Caecal lipids of mice colonized with SPT-deficient versus wild-type Bacteroides thetaiotaomicron

Germ-free C57BL/6 mice were colonized with either wild-type Bacteroides thetaiotaomicron or a mutant lacking serine palmitoyltransferase (SPT, BT_0870), and caecal lipids were profiled by reversed-phase LC-MS in positive mode. SPT makes 3-ketosphinganine, the first intermediate of sphingolipid synthesis, so the mutant cannot produce the ceramides, PE-ceramides and PI-ceramides that Bacteroides normally make. Mice colonized with the mutant were reported to show more intestinal inflammation and an altered host ceramide pool.

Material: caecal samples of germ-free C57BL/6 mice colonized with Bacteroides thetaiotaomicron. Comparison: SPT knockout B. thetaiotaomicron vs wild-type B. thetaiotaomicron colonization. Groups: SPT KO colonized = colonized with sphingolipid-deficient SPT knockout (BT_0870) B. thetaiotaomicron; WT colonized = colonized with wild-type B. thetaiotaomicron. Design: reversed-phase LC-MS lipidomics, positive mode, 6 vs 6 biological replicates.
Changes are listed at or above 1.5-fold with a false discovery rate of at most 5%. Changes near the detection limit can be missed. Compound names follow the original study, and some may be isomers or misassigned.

Of 263 compounds tested, 7 were higher and 38 lower in “SPT KO colonized” than in “WT colonized”.

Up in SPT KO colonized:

| Compound | Fold change | q |
| --- | --- | --- |
| PE 35:3 | 41-fold | 2e-06 |
| PE 35:2 | 6.1-fold | 6e-07 |
| PE 35:1 | 5.1-fold | 4e-05 |
| PE 32:0 | 4.9-fold | 1e-06 |
| LPE 17:0 | 4.3-fold | 0.002 |
| DG 31:2 | 2.3-fold | 0.02 |
| PC 31:0 | 1.9-fold | 0.05 |

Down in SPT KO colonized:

| Name | Fold change | q |
| --- | --- | --- |
| Cer 18:1;O2/19:0 | 6800-fold | 2e-06 |
| Cer 32:0;O2 | 3400-fold | 6e-07 |
| Cer 36:0;O2 | 3200-fold | 1e-06 |
| 1-Deoxysphinganine iso-C18 | 1200-fold | 9e-09 |
| Sphinganine iso-C16 | 1100-fold | 2e-10 |
| Sphinganine iso-C15 | 550-fold | 8e-09 |
| Sphinganine iso-C18 | 390-fold | 3e-11 |
| Cer 35:0;O2 | 370-fold | 1e-10 |
| PI-Cer 34 | 340-fold | 8e-10 |
| PI-Cer 36 | 310-fold | 7e-10 |
| Cer 18:1;O2/19:1 | 300-fold | 1e-10 |
| Cer 18:1;O2/17:2 | 240-fold | 5e-06 |
| 3-Ketosphinganine iso-C16 | 220-fold | 1e-08 |
| PE-Cer 34 | 170-fold | 4e-10 |
| 1-Deoxysphinganine iso-C16 | 130-fold | 4e-10 |
| Cer 18:1;O2/17:1 | 120-fold | 5e-11 |
| PE-Cer 35 | 97-fold | 6e-11 |
| Sphinganine iso-C17 | 62-fold | 3e-11 |
| Cer 37:0;O2 | 47-fold | 0.0002 |
| PE-Cer 33 | 46-fold | 1e-10 |
| Deoxyketosphingosine iso-C17 | 46-fold | 8e-10 |
| PI-Cer 35 | 41-fold | 5e-10 |
| PE-Cer 32 | 27-fold | 9e-09 |
| Cer 34:0;O2 | 25-fold | 4e-10 |
| 1-Deoxysphinganine iso-C17 | 15-fold | 7e-09 |
| Cer 33:0;O2 | 9.6-fold | 2e-07 |
| LPE 14:0 | 8.4-fold | 0.003 |
| Sphinganine iso-C19 | 4.8-fold | 9e-06 |
| 3-Ketosphinganine iso-C18 | 4.7-fold | 0.002 |
| PE P-33:3 | 4.4-fold | 0.0001 |
| MG 20:5 | 3.6-fold | 0.02 |
| 3-Ketosphinganine iso-C17 | 3.6-fold | 4e-05 |
| PE 29:0 | 3.3-fold | 0.0008 |
| LPE 15:0 | 2.7-fold | 0.01 |
| PE 33:2 | 2.3-fold | 0.05 |
| PE 30:0 | 2.1-fold | 0.01 |
| PE 33:1 | 1.9-fold | 0.05 |

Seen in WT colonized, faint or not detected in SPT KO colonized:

| Name | Replicates detected |
| --- | --- |
| Sphinganine iso-C14 | 6/6 |

The lipids that fall span the whole bacterial sphingolipid pathway: 3-ketosphinganines, iso-branched sphinganines and deoxysphinganines, saturated dihydroceramides, PE-ceramides and PI-ceramides. Many drop by hundreds- to thousands-fold, which means they are essentially not detected with the mutant, so the exact fold values carry little meaning. The few gains are mostly odd-chain phosphatidylethanolamines, led by PE 35:3.